**Arabidopsis thaliana WRKY18 WRKY transcription factor 18**

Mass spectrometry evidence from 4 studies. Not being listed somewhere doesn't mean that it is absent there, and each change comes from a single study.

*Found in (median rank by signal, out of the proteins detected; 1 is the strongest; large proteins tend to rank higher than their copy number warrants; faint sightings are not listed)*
  whole plant | #6500 of 10000 (1 study)

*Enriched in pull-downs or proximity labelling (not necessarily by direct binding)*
  streptavidin pull-downs from 10-day-old Arabidopsis thaliana seedlings; ACINUSΔRSB-TurboID vs TurboID-YFP control: 3.1× (n=3)
  streptavidin pull-downs from Arabidopsis thaliana seedlings expressing RGA-TurboID vs streptavidin pull-downs from Arabidopsis thaliana seedlings expressing GFP-TurboID; RGA-TurboID pull-down vs GFP-TurboID control: 4.4× (n=3)
  biotin-labelled streptavidin pull-downs from transgenic Arabidopsis thaliana seedlings expressing nuclear TurboID-YFP; histone H2B-TurboID pull-down vs nuclear TurboID-YFP control: 4.4× (n=3)